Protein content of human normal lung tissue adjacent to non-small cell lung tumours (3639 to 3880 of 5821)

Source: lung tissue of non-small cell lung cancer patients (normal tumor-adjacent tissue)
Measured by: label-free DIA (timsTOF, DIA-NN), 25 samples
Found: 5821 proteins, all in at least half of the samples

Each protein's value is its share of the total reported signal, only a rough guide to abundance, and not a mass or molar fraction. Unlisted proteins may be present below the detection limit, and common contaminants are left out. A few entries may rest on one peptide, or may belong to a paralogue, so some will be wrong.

| Gene name | Abundance (ppm) |
| --- | --- |
| DMD | 17 |
| GPC4/GPC6 | 17 |
| DENND4C | 17 |
| DUOX1 | 17 |
| DCAF7 | 17 |
| EPN2 | 17 |
| TMEM230 | 17 |
| CCL18 | 17 |
| RIPK1 | 17 |
| SCYL1 | 17 |
| CSNK2A2 | 17 |
| TRIP12 | 17 |
| PTCD3 | 17 |
| SUPT6H | 17 |
| TMEM65 | 17 |
| TRAPPC2L | 17 |
| SGCG | 17 |
| MCEE | 17 |
| ABCC4 | 17 |
| NFIB | 17 |
| DGKA | 17 |
| MXRA5 | 17 |
| OGT | 17 |
| RBMXL1 | 17 |
| POLDIP2 | 17 |
| MISP | 17 |
| DDX27 | 17 |
| DPY19L1 | 17 |
| POFUT2 | 17 |
| BAK1 | 17 |
| SLC29A1 | 17 |
| AIFM2 | 17 |
| CNOT3 | 17 |
| AOX1 | 17 |
| CTDSP1 | 17 |
| PAK4 | 16 |
| ARSB | 16 |
| ACYP2 | 16 |
| DAP3 | 16 |
| LSM14A | 16 |
| VPS53 | 16 |
| HTT | 16 |
| ELP3 | 16 |
| IFT27 | 16 |
| STEAP3 | 16 |
| UBE2H | 16 |
| MFSD1 | 16 |
| P4HA2 | 16 |
| KDELR1/KDELR2 | 16 |
| TMEM263 | 16 |
| CHCHD6 | 16 |
| PANK4 | 16 |
| XRCC1 | 16 |
| OSBPL11/OSBPL10 | 16 |
| PARN | 16 |
| STAM2 | 16 |
| BCL2L1 | 16 |
| HCCS | 16 |
| HLA-E | 16 |
| CPSF3 | 16 |
| GNG7 | 16 |
| MYO1E | 16 |
| CASP6 | 16 |
| RNASE4 | 16 |
| PDE6D | 16 |
| EPS8 | 16 |
| GUCY1A1 | 16 |
| GUCY1A2 | 16 |
| COX7A1 | 16 |
| MRPL9 | 16 |
| COPS7B | 16 |
| PTRH2 | 16 |
| TRA2A | 16 |
| ANGPTL2 | 16 |
| KYAT3 | 16 |
| MFN2 | 16 |
| CCDC9 | 16 |
| GIMAP7 | 16 |
| MRPS26 | 16 |
| NUDCD1 | 16 |
| DHODH | 16 |
| ALDH1L2 | 16 |
| PRPF38A | 16 |
| USP47 | 16 |
| MBD2 | 16 |
| MRPL19 | 16 |
| RABEP2 | 16 |
| MRPL49 | 16 |
| PADI4 | 16 |
| OTULIN | 16 |
| BLOC1S1 | 16 |
| RBMS1 | 16 |
| FCGR3A | 16 |
| MRPL47 | 16 |
| BCAT1 | 16 |
| FCGR2B | 16 |
| MRPS6 | 16 |
| DYNLT3 | 16 |
| ITGB3 | 16 |
| MRTO4 | 16 |
| DIS3 | 16 |
| WRNIP1 | 16 |
| ANXA8L1 | 16 |
| ITSN2 | 16 |
| MRPS25 | 16 |
| MEAK7 | 16 |
| CMTR1 | 16 |
| PIGT | 16 |
| CDK2 | 16 |
| XPO5 | 16 |
| TMEM179B | 16 |
| CYTH1/CYTH2 | 16 |
| CASP4 | 16 |
| ARFIP2 | 16 |
| PQBP1 | 16 |
| DIP2A/DIP2B | 16 |
| COG6 | 16 |
| CUL4B | 16 |
| RBM47 | 16 |
| NUBP2 | 16 |
| RHBDD2 | 16 |
| DENND3 | 16 |
| FTO | 16 |
| OPTN | 16 |
| MRPS22 | 16 |
| SRGN | 15 |
| TATDN1 | 15 |
| LEMD3 | 15 |
| REEP3 | 15 |
| CSTF1 | 15 |
| UBTD2/UBTD1 | 15 |
| SH3D19 | 15 |
| CKM | 15 |
| GPC1 | 15 |
| ERBB2 | 15 |
| COMMD4 | 15 |
| NTN4 | 15 |
| SLC25A10 | 15 |
| TOR1A | 15 |
| PLLP | 15 |
| ARHGEF12 | 15 |
| COMMD6 | 15 |
| CHMP2B | 15 |
| CHMP5 | 15 |
| THSD4 | 15 |
| P3H1 | 15 |
| APLP2 | 15 |
| COG5 | 15 |
| SLC12A9 | 15 |
| CLDN3 | 15 |
| ATL2 | 15 |
| MMP8 | 15 |
| STK38 | 15 |
| CHST14 | 15 |
| TIGAR | 15 |
| ADO | 15 |
| PTX3 | 15 |
| EXOC6B | 15 |
| THOP1 | 15 |
| ERBIN | 15 |
| IGHV1-2 | 15 |
| GLA | 15 |
| NUDT2 | 15 |
| VIPAS39 | 15 |
| MEMO1 | 15 |
| UBFD1 | 15 |
| NPL | 15 |
| GALNT7 | 15 |
| MPC2 | 15 |
| LDAH | 15 |
| FAS | 15 |
| CLPTM1 | 15 |
| LIG3 | 15 |
| FBXO22 | 15 |
| PIK3R1 | 15 |
| GLRX5 | 15 |
| NUDT4 | 15 |
| UBAC1 | 15 |
| AIF1L | 15 |
| NRP2 | 15 |
| LPXN | 15 |
| CDC42EP1 | 15 |
| CEBPB | 15 |
| ITPA | 15 |
| PRKACB | 15 |
| RNASE2 | 15 |
| TTC38 | 15 |
| PDK3 | 15 |
| CIB1 | 15 |
| ARMC8 | 15 |
| SCIN | 15 |
| C11orf96 | 15 |
| TMEM245 | 15 |
| C19orf25 | 15 |
| IGKV1-39/IGKV1D-39 | 15 |
| CDK9 | 15 |
| TSR2 | 15 |
| NFKB2 | 15 |
| APPL2 | 15 |
| ASCC3 | 15 |
| COQ5 | 15 |
| FLYWCH2 | 15 |
| MRPL21 | 15 |
| NFIX | 15 |
| GOSR1 | 15 |
| TRAPPC9 | 15 |
| RABGAP1L/RABGAP1 | 15 |
| DST/MACF1 | 15 |
| NRBP1 | 15 |
| MTOR | 15 |
| DHX30 | 15 |
| PIK3C2A | 15 |
| RBM22 | 15 |
| THOC1 | 15 |
| PDE5A | 15 |
| GPX8 | 15 |
| RRM2/RRM2B | 15 |
| GIPC1 | 15 |
| SIDT2 | 15 |
| PYCR3 | 15 |
| ACACA | 15 |
| BPNT2 | 15 |
| APP | 15 |
| HGH1 | 15 |
| CISD3 | 15 |
| RETREG3 | 15 |
| NFU1 | 15 |
| BCKDK | 15 |
| MRPL4 | 15 |
| HTATSF1 | 15 |
| JPT2 | 15 |
| GOLT1B | 15 |
| ZW10 | 14 |
| CDK16/CDK17/CDK18 | 14 |
| EMC7 | 14 |
| GABPA | 14 |
| NOP2 | 14 |
| DOCK7 | 14 |
| BORCS5 | 14 |
| PTK2B | 14 |
| IMPACT | 14 |
| BLOC1S2 | 14 |